## Homo sapiens SLC6A14 – Sodium- and chloride-dependent neutral and basic amino acid transporter B(0+) [Q9UN76]

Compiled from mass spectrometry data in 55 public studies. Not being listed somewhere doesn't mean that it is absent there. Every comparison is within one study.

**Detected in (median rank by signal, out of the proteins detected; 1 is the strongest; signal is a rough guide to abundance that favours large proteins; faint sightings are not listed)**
• bronchial epithelial cells | #970 of 4600 (2 studies, 370 to 1600)
• bronchial epithelial cells (Homo sapiens with Severe acute respiratory syndrome-related coronavirus) | #1100 of 5400 (1 study)
• NUGC-4 cells | #770 of 2300 (1 study)
• bronchial epithelial cells (Homo sapiens with Severe acute respiratory syndrome coronavirus 2) | #1200 of 5400 (1 study)
• nasal epithelium ALI culture | #1100 of 4300 (1 study)
• nasal epithelium ALI culture (Homo sapiens with Severe acute respiratory syndrome coronavirus 2) | #1200 of 4300 (1 study)
• ocular surface | #720 of 1600 (1 study)
• bronchoalveolar lavage fluid (Homo sapiens with Severe acute respiratory syndrome coronavirus 2) | #500 of 720 (1 study)
• bronchoalveolar lavage fluid | #580 of 910 (1 study)
• organotypic epidermis | #1800 of 6700 (1 study)
• skin organoid epidermis | #2000 of 7100 (1 study)
• tear fluid | #1200 of 2400 (3 studies, 1200 to 1500)
• CFPAC-1 cells | #1300 of 2300 (1 study)
• ABC-1 cells | #1700 of 3300 (1 study)
• epidermis | #1300 of 1900 (1 study)
• bile duct | #2300 of 4600 (1 study)
• pancreatic ductal adenocarcinoma xenograft (Homo sapiens with Mus musculus) | #1800 of 2800 (1 study)
• MCF7 cells | #2500 of 5000 (9 studies, middle half 1700 to 3800)
• pancreatic tumor epithelium | #2100 of 3200 (1 study)
• sperm | #3000 of 5000 (1 study)
• MCF10A cells | #3900 of 7400 (3 studies, 1400 to 4800)
• MDA-MB-468 cells | #4300 of 8800 (2 studies, 4000 to 4600)
• HepG2 cells | #4300 of 7700 (9 studies, middle half 2600 to 4700)
• breast tumor | #4100 of 6700 (1 study)
• NCI-H1568 cells | #4500 of 7200 (1 study)
• Huh7 cells | #4700 of 7400 (1 study)
• LS180 cells | #6200 of 11000 (1 study)
• lung | #6100 of 9800 (2 studies, 4900 to 7300)
• SK-MEL-28 cells | #7300 of 11000 (1 study)

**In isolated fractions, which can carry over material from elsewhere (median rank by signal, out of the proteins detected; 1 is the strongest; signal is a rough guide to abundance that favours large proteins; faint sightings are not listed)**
• nasal epithelial cells, mucus | #160 of 4000 (1 study)
• MCF10A cells, extracellular vesicles | #130 of 2100 (1 study)
• bronchial epithelial cells, mucus | #210 of 4000 (1 study)
• saliva, extracellular vesicles | #300 of 1100 (1 study)
• A549 cells, early endosomes (Homo sapiens with Influenza A virus) | #1700 of 7400 (1 study)
• A549 cells, late endosomes (Homo sapiens with Influenza A virus) | #2000 of 7200 (1 study)

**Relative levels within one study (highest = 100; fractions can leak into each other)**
• MCF7 cells 100

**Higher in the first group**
• human stem cell-derived lung alveolar type II epithelial cells | nsp15 H235A EndoU mutant vs wild-type SARS-CoV-2 (72 h) | 3.3-fold (n=3)
• human stem cell-derived lung alveolar type II epithelial cells | nsp15 K290A EndoU mutant vs wild-type SARS-CoV-2 (72 h) | 3.6-fold (n=3)
• extracellular vesicles isolated from human amniotic fluid | term vs second trimester gestation | 8.2-fold (n=6)
• primary normal human bronchial epithelial cells (NHBE) grown in culture | SARS-CoV infection vs mock, both vehicle-treated | 1.8-fold (n=6)
• primary normal human bronchial epithelial cells (NHBE) grown in culture | SARS-CoV-2 infection vs mock, both vehicle-treated | 1.8-fold (n=6)
• pan-cytokeratin-positive keratinocytes laser-microdissected from FFPE skin biopsies of people | toxic epidermal necrolysis vs healthy skin | quantified only in TEN (n=5)
• mitochondria isolated from human MCF-7 cells | ruxolitinib vs untreated, both in hypoxia (1% O2) | 2.6-fold
• sputum of adults and adolescents | primary ciliary dyskinesia vs cystic fibrosis before therapy | 1.6-fold (n=29)

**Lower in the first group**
• human HCC827 lung adenocarcinoma cells | gefitinib-resistant HCC827/GR vs parental HCC827 | quantified only in HCC827 parental (n=3)
• human HepG2 hepatoma cells | diclofenac plus interleukin-6 vs interleukin-6 alone | 1.5-fold (n=3)
• early-stage non-small cell lung cancer tumours | large cell neuroendocrine carcinoma vs adenocarcinoma | 1.5-fold (n=10)

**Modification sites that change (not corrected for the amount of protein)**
• S19 phosphorylation (Q9UN76): orthotopic xenograft tumours of human HPAF-II pancreatic cancer cells in NSG mice | ETC-159 (56 h) vs vehicle | 2.7-fold lower (n=5)
• S22 phosphorylation (Q9UN76): orthotopic xenograft tumours of human HPAF-II pancreatic cancer cells in NSG mice | ETC-159 (56 h) vs vehicle | 2.4-fold lower (n=5)